**ubxn-2 (UBX domain-containing protein 2), Caenorhabditis elegans [Q9N2W5]**

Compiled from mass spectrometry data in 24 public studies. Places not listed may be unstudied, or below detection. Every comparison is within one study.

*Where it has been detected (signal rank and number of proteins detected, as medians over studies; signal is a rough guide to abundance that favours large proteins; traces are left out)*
- embryo: #470 of 1900 (1 study)
- whole organism: #1200 of 3800 (7 studies, 210 to 3600)
- dauer larva: #1100 of 3100 (1 study)
- whole body: #1500 of 5100 (7 studies, 890 to 2800)
- young adult: #1500 of 5200 (2 studies, 1400 to 1600)
- gravid adult: #1200 of 3400 (1 study)
- L4 larva: #1800 of 6000 (1 study)
- larva: #1400 of 3300 (1 study)
- adult worm: #1300 of 2100 (1 study)
- gonad: #1600 of 2700 (1 study)
- whole animal: #2000 of 4300 (3 studies, 1000 to 2400)

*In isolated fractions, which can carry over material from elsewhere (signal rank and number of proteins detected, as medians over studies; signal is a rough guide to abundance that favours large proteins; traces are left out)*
- whole-animal lysate, soluble fraction: #1100 of 4000 (1 study)

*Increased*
- whole adult C. elegans worms | day 5 vs day 1 of adulthood, wild type | 2-fold (n=4)